**MGAL_10B057105 – Small ribosomal subunit protein eS1, Mytilus galloprovincialis [A0A8B6CX88]**

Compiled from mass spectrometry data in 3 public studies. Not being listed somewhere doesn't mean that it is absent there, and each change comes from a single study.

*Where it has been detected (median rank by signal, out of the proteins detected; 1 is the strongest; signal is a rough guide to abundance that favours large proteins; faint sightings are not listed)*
oocytes	no. 150 of 2700 (1 study)
hemocytes	no. 110 of 1100 (1 study)
gill	no. 230 of 3600 (1 study)